## BGL2 (Glucan 1,3-beta-glucosidase BGL2), Candida albicans

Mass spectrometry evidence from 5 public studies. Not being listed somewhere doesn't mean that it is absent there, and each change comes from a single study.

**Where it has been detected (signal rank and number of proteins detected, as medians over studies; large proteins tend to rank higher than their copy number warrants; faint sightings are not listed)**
- bone marrow-derived macrophages (Mus musculus with Candida albicans)	rank 1300 of 9300 (1 study)
- cultured cells	rank 1100 of 3600 (3 studies, 960 to 1200)

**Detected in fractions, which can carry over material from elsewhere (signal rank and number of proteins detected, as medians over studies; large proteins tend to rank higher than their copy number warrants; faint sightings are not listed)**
- biofilm, extracellular vesicles	rank 28 of 400 (1 study)

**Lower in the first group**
- Candida albicans SC5314 cells; Spider medium vs YNB minimal medium: 2.2-fold (n=4)